**Homo sapiens Zinc finger Ran-binding domain-containing protein 2 (ZRANB2) (entries 1 to 271 of 814)**

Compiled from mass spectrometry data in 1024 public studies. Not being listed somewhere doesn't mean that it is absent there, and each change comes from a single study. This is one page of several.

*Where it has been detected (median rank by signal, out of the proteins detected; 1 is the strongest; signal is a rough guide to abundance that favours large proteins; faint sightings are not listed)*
  iPSC-derived retinal pigment epithelium; no. 210 of 7600 (1 study)
  mammary xenograft tumor (Homo sapiens with Mus musculus); no. 410 of 8100 (1 study)
  telencephalic organoids; no. 400 of 5900 (1 study)
  Merkel cell carcinoma xenograft tumor (Homo sapiens with Mus musculus); no. 650 of 11000 (1 study)
  lymphoma cell lines; no. 690 of 9100 (1 study)
  AC16 cells (Homo sapiens with Severe acute respiratory syndrome coronavirus 2); no. 520 of 4400 (1 study)
  neurons; no. 610 of 5800 (1 study)
  embryoid bodies; no. 700 of 7200 (1 study)
  double-positive cells; no. 640 of 5800 (1 study)
  143B cells; no. 660 of 4500 (1 study)
  NALM-6 cells; no. 890 of 8100 (1 study)
  mobilized peripheral blood CD34+ cells; no. 920 of 8300 (1 study)
  MD55A3 cells; no. 890 of 7700 (1 study)
  B cells; no. 550 of 2900 (3 studies, 530 to 1300)
  hematopoietic stem cells; no. 630 of 3500 (1 study)
  stem cell-derived islets; no. 740 of 4700 (1 study)
  JJN-3 cells; no. 1000 of 8400 (1 study)
  EBC-1 cells; no. 790 of 5000 (2 studies, 620 to 950)
  SK-MEL-2 cells; no. 910 of 6600 (1 study)
  pericytes (Homo sapiens with Severe acute respiratory syndrome coronavirus 2); no. 910 of 6500 (1 study)
  chronic lymphocytic leukemia cells; no. 730 of 4000 (2 studies, 540 to 910)
  DKFZ-BT40 cells; no. 870 of 5600 (1 study)
  HK-2 cells (Homo sapiens with Severe acute respiratory syndrome coronavirus 2); no. 780 of 4300 (1 study)
  LP-1 cells; no. 1100 of 8100 (1 study)
  K029A cells; no. 1000 of 6600 (1 study)
  leukemic stem/progenitor cells; no. 1100 of 7800 (1 study)
  pericytes (Homo sapiens with Human immunodeficiency virus 1 with Severe acute respiratory syndrome coronavirus 2); no. 990 of 6500 (1 study)
  HEK293A cells; no. 850 of 4400 (1 study)
  iPSC-derived neural cells; no. 1200 of 8300 (1 study)
  imBMEP-A cells; no. 760 of 3500 (1 study)
  lymphoblastoid cells; no. 780 of 3600 (2 studies, 660 to 900)
  CD4+CCR6+ T cells; no. 930 of 5000 (1 study)
  MDA-MB-436 cells; no. 530 of 1600 (1 study)
  SK-MEL-147 cells; no. 1200 of 8000 (1 study)
  MEG-01 cells; no. 1100 of 7300 (2 studies, 870 to 1400)
  K562 cells; no. 1000 of 6100 (21 studies, middle half 860 to 1600)
  T-ALL cells; no. 920 of 4800 (2 studies, 440 to 1400)
  SK-N-SH cells (Homo sapiens with Severe acute respiratory syndrome coronavirus 2); no. 910 of 4600 (1 study)
  H9 embryonic stem cells; no. 910 of 4600 (1 study)
  neural retina; no. 390 of 810 (1 study)
  brain endothelial cells; no. 1300 of 8500 (1 study)
  451Lu cells; no. 870 of 4000 (1 study)
  endothelial colony forming cells; no. 1300 of 8300 (1 study)
  RPMI-8226 cells; no. 1100 of 6200 (2 studies, 640 to 1600)
  SCC61 cells; no. 810 of 3300 (1 study)
  BT-549 cells; no. 1100 of 5900 (4 studies, 930 to 2000)
  kidney endothelial cells; no. 1300 of 8500 (1 study)
  lung endothelial cells; no. 1300 of 8500 (1 study)
  cardiac endothelial cells; no. 1300 of 8400 (1 study)
  NCI-H929 cells; no. 1300 of 8500 (1 study)
  pancreatic duct-like organoids; no. 1100 of 5200 (2 studies, 1000 to 1100)
  U1 cells (Homo sapiens with Human immunodeficiency virus 1); no. 1200 of 6400 (1 study)
  tumor; no. 1200 of 6200 (1 study)
  HEL cells; no. 1100 of 5500 (1 study)
  mammary epithelial and breast cancer cell lines; no. 980 of 4300 (1 study)
  AMO-1 cells; no. 940 of 3900 (2 studies, 430 to 1400)
  SW480 cells; no. 1200 of 6900 (7 studies, 1100 to 3200)
  TEX cells; no. 1200 of 6800 (1 study)
  Flp-In T-REx 293 cells; no. 1400 of 8300 (1 study)
  LPS141 cells; no. 1200 of 6600 (1 study)
  neural progenitor cells; no. 1200 of 5700 (5 studies, 330 to 1200)
  KM12C cells; no. 1300 of 6800 (1 study)
  T47D cells; no. 1200 of 5900 (3 studies, 1200 to 1300)
  HEL92.1.7 cells; no. 1200 of 5800 (1 study)
  HEK293 Flp-In cells; no. 1400 of 8400 (1 study)
  KG-1a cells; no. 1200 of 6000 (1 study)
  oral squamous cell carcinoma tissue; no. 640 of 1700 (1 study)
  KBM-7 cells; no. 1400 of 7500 (1 study)
  AC16 cells; no. 1300 of 6500 (2 studies, 1200 to 1300)
  OPM-2 cells; no. 1400 of 8100 (1 study)
  HEK293T cells; no. 1100 of 5300 (44 studies, middle half 910 to 1700)
  blood outgrowth endothelial cells; no. 1400 of 8300 (1 study)
  1321N1 cells; no. 1600 of 11000 (1 study)
  A431 cells; no. 1400 of 8000 (2 studies, 1100 to 1800)
  BLM cells; no. 1400 of 7700 (1 study)
  UT-7 cells; no. 1200 of 5900 (1 study)
  HFFF-TERT fibroblasts (Homo sapiens with human cytomegalovirus); no. 1400 of 7300 (1 study)
  SW620 cells; no. 1300 of 6700 (4 studies, 950 to 2300)
  OCI-AML2 cells; no. 1200 of 5200 (2 studies, 890 to 1500)
  LNCaP AI cells; no. 1300 of 6700 (1 study)
  SK-MEL-28 cells; no. 1400 of 7000 (2 studies, 1300 to 1400)
  U937 cells; no. 1200 of 5400 (6 studies, 930 to 1400)
  RD cells; no. 1500 of 7700 (2 studies, 1400 to 1500)
  liver endothelial cells; no. 1500 of 8400 (1 study)
  HLE-B3 cells; no. 1100 of 4600 (1 study)
  KCNR cells; no. 1600 of 8700 (1 study)
  AML blasts; no. 1300 of 5800 (2 studies, 840 to 1700)
  HEK293T cells (Homo sapiens with Severe acute respiratory syndrome coronavirus 2); no. 1200 of 5200 (1 study)
  HFFF-TERT fibroblasts (Homo sapiens with Vaccinia virus); no. 1400 of 6900 (2 studies, 1300 to 1500)
  fibroblasts (Homo sapiens with Murine respirovirus); no. 1400 of 7300 (1 study)
  DAOY cells; no. 1300 of 5900 (2 studies, 590 to 2000)
  HD-MB03 cells; no. 1100 of 4300 (2 studies)
  HEK293 cells; no. 1300 of 6000 (47 studies, middle half 1000 to 1800)
  peripheral blood mononuclear cells; no. 1300 of 5900 (5 studies, 1200 to 4100)
  ovarian clear cell carcinoma cells; no. 1300 of 6100 (1 study)
  thymus; no. 940 of 3100 (1 study)
  induced pluripotent stem cells; no. 1500 of 7500 (16 studies, middle half 1300 to 1900)
  H1299 cells; no. 1500 of 7300 (3 studies, 1400 to 1900)
  Kasumi-1 cells; no. 1200 of 4500 (3 studies, 1000 to 1700)
  colon cancer cells; no. 1300 of 6100 (1 study)
  T2 cells; no. 1200 of 4700 (1 study)
  fibroblasts (Homo sapiens with human cytomegalovirus); no. 1400 of 6600 (1 study)
  Expi293F cells; no. 1000 of 3400 (1 study)
  Mast97 cells; no. 1600 of 8700 (1 study)
  MCF7 and T47D cells; no. 1500 of 7400 (1 study)
  B-ALL cells; no. 740 of 1800 (1 study)
  Mono-Mac-6 cells; no. 1300 of 6000 (1 study)
  coronary artery smooth muscle cells; no. 1100 of 4000 (1 study)
  Huh7 xenograft tumor (Homo sapiens with Mus musculus); no. 1200 of 4400 (1 study)
  HAP1 cells; no. 1500 of 7000 (12 studies, middle half 1200 to 1900)
  iPSC-derived neuronal cells; no. 1500 of 7600 (1 study)
  SIG-M5 cells; no. 1300 of 5800 (1 study)
  ARPE-19 cells; no. 1400 of 6600 (2 studies, 1300 to 1500)
  RS4;11 cells; no. 1300 of 5800 (1 study)
  bladder cancer cell lines; no. 1200 of 4900 (1 study)
  Jurkat cells; no. 1400 of 5900 (18 studies, middle half 1200 to 1600)
  HFFF-TERT fibroblasts; no. 1500 of 6900 (2 studies, 1400 to 1600)
  choroid plexus organoids; no. 1400 of 6300 (1 study)
  MV4-11 cells; no. 1400 of 6300 (6 studies, 990 to 2700)
  H460 cells; no. 1200 of 4800 (2 studies, 1000 to 1400)
  MOLT-4 cells; no. 1300 of 5600 (2 studies, 1300 to 1400)
  KG-1 cells; no. 1400 of 6000 (1 study)
  trophectoderm-like cells; no. 1700 of 8600 (1 study)
  LM3 cells; no. 1300 of 5300 (1 study)
  KM12SM cells; no. 1500 of 6700 (1 study)
  PLB-985 cells; no. 1400 of 5900 (1 study)
  MAST109 cells; no. 1700 of 8700 (1 study)
  neural stem cells; no. 1700 of 8400 (2 studies, 980 to 2400)
  LS180 cells; no. 1900 of 11000 (1 study)
  lung; no. 1700 of 8800 (3 studies, 1500 to 2700)
  myotubes; no. 1300 of 4800 (1 study)
  SH-SY5Y cells; no. 1600 of 7100 (15 studies, middle half 1300 to 1800)
  SD-1 cells; no. 1400 of 5700 (1 study)
  CD8+ CAR-T cells; no. 1500 of 6400 (1 study)
  SQ20B cells; no. 1100 of 3200 (1 study)
  DKFZ-BT66 cells; no. 1400 of 5700 (1 study)
  prostate cancer cells; no. 1600 of 7100 (3 studies, 700 to 1800)
  IMR-32 cells; no. 1100 of 3200 (1 study)
  CD4+ T cells; no. 1400 of 5200 (4 studies, 1100 to 3000)
  placenta barrier model; no. 1600 of 7000 (1 study)
  22Rv1 cells; no. 1400 of 5100 (8 studies, middle half 1100 to 1800)
  pericytes; no. 1500 of 6500 (1 study)
  KMS-34 cells; no. 1300 of 4700 (1 study)
  MM.1S cells; no. 1400 of 5600 (8 studies, middle half 1100 to 1800)
  A2780 cells; no. 1500 of 6100 (4 studies, 920 to 2100)
  medulloblastoma tumor; no. 1700 of 8300 (1 study)
  A673 cells; no. 1500 of 5900 (2 studies, 430 to 2500)
  Panc-1 cells; no. 1500 of 5900 (7 studies, 1200 to 1700)
  embryonic stem cells; no. 1600 of 7200 (5 studies, 1200 to 2500)
  SKM-1 cells; no. 1500 of 6000 (1 study)
  WM239A cells; no. 1600 of 7200 (1 study)
  BT-474 cells; no. 1500 of 6100 (3 studies, 1300 to 3300)
  iPSC-derived midbrain progenitor cells; no. 1600 of 6700 (1 study)
  SNU-C5 cells (Homo sapiens with Escherichia coli); no. 1900 of 9100 (1 study)
  umbilical cord blood; no. 920 of 2200 (1 study)
  bone marrow plasma cells; no. 1400 of 4900 (2 studies, 1000 to 1700)
  tumor pericytes; no. 1500 of 5600 (1 study)
  PL-21 cells; no. 1500 of 5700 (1 study)
  JSQ-3 cells; no. 1100 of 3300 (1 study)
  gastric cancer cell lines; no. 1700 of 7500 (1 study)
  SNU-C5 cells; no. 1800 of 8000 (1 study)
  SW1990 cells; no. 1700 of 7000 (1 study)
  aortic endothelial cells; no. 1600 of 6100 (2 studies, 1200 to 1900)
  A375 cells; no. 1500 of 5900 (14 studies, middle half 950 to 1800)
  NCI-H1975 cells; no. 1800 of 7900 (1 study)
  intestine; no. 930 of 2200 (1 study)
  CD4+ CAR-T cells; no. 1400 of 5100 (1 study)
  Ishikawa cells; no. 1500 of 5400 (2 studies, 940 to 2000)
  NT2-D1 cells; no. 1400 of 4800 (1 study)
  Burkitt lymphoma tumor; no. 1400 of 4900 (1 study)
  T-REx-293 cells; no. 1700 of 7100 (2 studies, 1300 to 2100)
  iPSC-derived cardiomyocyte differentiation culture; no. 1300 of 4400 (1 study)
  EOL-1 cells; no. 1600 of 5900 (1 study)
  Flp-In 293 cells; no. 1800 of 7700 (1 study)
  BeWo b30 cells; no. 1300 of 4000 (1 study)
  motor cortex; no. 1100 of 3000 (1 study)
  fibroblasts (Homo sapiens with Human betaherpesvirus 5); no. 1700 of 6900 (1 study)
  SeAx cells; no. 1200 of 3500 (1 study)
  pluripotent stem cells; no. 1500 of 5600 (1 study)
  NLF cells; no. 1200 of 3600 (1 study)
  HL-60 cells; no. 1500 of 5500 (4 studies, 820 to 2600)
  medulloblastoma; no. 1800 of 7700 (2 studies, 1700 to 1900)
  SUM159PT cells; no. 1600 of 6000 (4 studies, 940 to 1900)
  MM6 cells; no. 1600 of 5900 (1 study)
  hTERT RPE-1 cells; no. 1800 of 7100 (3 studies, 1400 to 2000)
  lung adenocarcinoma cells; no. 1800 of 7100 (2 studies, 840 to 2700)
  intermediate monocytes; no. 1300 of 4100 (1 study)
  naive T cells; no. 1500 of 5400 (1 study)
  NT2 cells; no. 1600 of 6100 (2 studies, 560 to 2700)
  BT40 cells; no. 1400 of 4600 (1 study)
  Ewing sarcoma xenograft tumors (Homo sapiens with Mus musculus); no. 1600 of 5600 (1 study)
  OCI-AML5 cells; no. 1600 of 5900 (1 study)
  CHME3 cells; no. 1300 of 3800 (1 study)
  foreskin fibroblasts; no. 1800 of 7200 (1 study)
  VCaP cells; no. 1700 of 6300 (2 studies, 1200 to 2200)
  LNCaP-abl cells; no. 920 of 1900 (1 study)
  GSC456 glioblastoma stem cells; no. 1800 of 7000 (1 study)
  ML-2 cells; no. 1600 of 5800 (1 study)
  HT-1080 cells; no. 1500 of 5000 (5 studies, 1100 to 1800)
  spleen; no. 1200 of 3200 (1 study)
  BPH1 cells; no. 860 of 1600 (1 study)
  H1688 cells; no. 1000 of 2200 (1 study)
  SEM cells; no. 2000 of 8100 (1 study)
  fibroblasts; no. 1600 of 5700 (6 studies, 1500 to 2800)
  ovarian carcinoma; no. 1400 of 4400 (1 study)
  A375R cells; no. 1600 of 5600 (1 study)
  colon organoids; no. 1900 of 7500 (1 study)
  MFM223 and MDA-MB-231 cells; no. 1800 of 6900 (1 study)
  kidney tubular epithelial cells; no. 2100 of 9200 (1 study)
  astrocytes (Homo sapiens with Human immunodeficiency virus 1 with Severe acute respiratory syndrome coronavirus 2); no. 1700 of 5600 (1 study)
  memory T cells; no. 1600 of 5500 (1 study)
  THP-1 cells; no. 1700 of 6000 (11 studies, middle half 1400 to 2300)
  induced regulatory T cells; no. 1300 of 3500 (1 study)
  JHOC-5 cells; no. 1800 of 6900 (2 studies, 1500 to 2100)
  H1792 cells; no. 1200 of 2900 (1 study)
  OMM2.3 cells; no. 1300 of 3300 (1 study)
  MNT-1 cells; no. 1700 of 5800 (2 studies)
  LUHMES cells; no. 1500 of 4700 (2 studies, 1500 to 1600)
  MOLM-13 cells; no. 2000 of 7600 (2 studies, 1500 to 2400)
  kidney organoids; no. 1400 of 3800 (2 studies, 1000 to 1800)
  A-498 cells; no. 1700 of 5300 (2 studies, 1200 to 2100)
  PC-3 cells; no. 1900 of 6900 (7 studies, 730 to 2900)
  T24 cells; no. 1700 of 5700 (3 studies, 960 to 2200)
  cerebral organoids; no. 1800 of 6100 (7 studies, 670 to 2700)
  OVCAR-8 cells; no. 1800 of 6000 (3 studies, 1200 to 1900)
  coronary artery endothelial cells; no. 1600 of 4700 (3 studies, 860 to 1900)
  peripheral blood AML blasts; no. 1700 of 5500 (1 study)
  iPSC-derived dopaminergic neurons; no. 2100 of 8800 (1 study)
  HaCaT cells (Homo sapiens with Human alphaherpesvirus 1); no. 1800 of 5800 (1 study)
  peripheral blood leukemia cells; no. 1700 of 5600 (3 studies, 1600 to 1800)
  MelJuSo cells; no. 1600 of 5000 (2 studies, 1200 to 2100)
  nasal epithelium ALI culture; no. 1500 of 4300 (1 study)
  acute myeloid leukemia cells; no. 1500 of 4300 (1 study)
  T cells; no. 1400 of 3700 (7 studies, 790 to 1800)
  KM12 cells; no. 1900 of 6700 (1 study)
  QBI-293 cells; no. 1900 of 7000 (1 study)
  induced neurons; no. 1800 of 5900 (5 studies, 1500 to 3400)
  differentiated neurons; no. 1300 of 3200 (1 study)
  SK-N-BE(2) cells; no. 1900 of 6600 (2 studies, 1500 to 2300)
  LS174T cells; no. 1800 of 6000 (1 study)
  A1847 cells; no. 1600 of 4400 (1 study)
  podocytes; no. 1300 of 2900 (1 study)
  UM-UC-3 cells; no. 1500 of 4100 (2 studies, 1400 to 1600)
  MDA-MB-468 cells; no. 1800 of 6200 (4 studies, 1500 to 3800)
  HSB-2 cells; no. 1400 of 3300 (1 study)
  nasal epithelium ALI culture (Homo sapiens with Severe acute respiratory syndrome coronavirus 2); no. 1600 of 4300 (1 study)
  CD34+ hematopoietic stem/progenitor cells; no. 2000 of 7000 (1 study)
  RMG-1 cells; no. 1200 of 2500 (1 study)
  JeKo-1 cells; no. 1800 of 5500 (1 study)
  BJ-5ta cells; no. 1900 of 6400 (1 study)
  brain microvascular endothelial cells; no. 1700 of 4900 (5 studies, 1400 to 2300)
  RKO cells; no. 1800 of 5600 (8 studies, middle half 1600 to 2000)
  urothelial cells (Homo sapiens with BK polyomavirus); no. 2100 of 7500 (1 study)
  iPSC-derived myoblasts; no. 1800 of 5700 (1 study)
  ReN-derived astrocytes; no. 1200 of 2300 (1 study)
  U2OS cells; no. 1800 of 5400 (17 studies, middle half 1500 to 2200)
  urothelial cells; no. 2100 of 7500 (1 study)
  ascending colon; no. 1100 of 2300 (1 study)
  A431/CCKBR cells; no. 1400 of 3500 (1 study)
  SaOS-2 cells; no. 1800 of 5400 (2 studies, 1100 to 2400)
  LOUCY cells; no. 1500 of 3600 (1 study)
  CD8+ T cells; no. 1200 of 2600 (3 studies, 1200 to 1600)
  MCF10A cells; no. 1700 of 4900 (8 studies, middle half 1600 to 2300)
  H441 cells; no. 2100 of 7600 (3 studies, 230 to 2400)
  pancreas; no. 1900 of 6200 (3 studies, 1400 to 2000)
  A549 cells (Homo sapiens with Simian adenovirus Y25 with Severe acute respiratory syndrome coronavirus 2); no. 2000 of 6400 (1 study)
  MIA PaCa-2 cells; no. 1800 of 5200 (11 studies, middle half 1500 to 2200)
  cultured cancer cells; no. 2200 of 8300 (1 study)
  NCI-H2030 cells; no. 1800 of 5600 (2 studies, 1300 to 2400)
  ovarian tumor; no. 2100 of 7300 (3 studies, 1700 to 2300)
  iPSC-derived cardioids; no. 1700 of 4600 (1 study)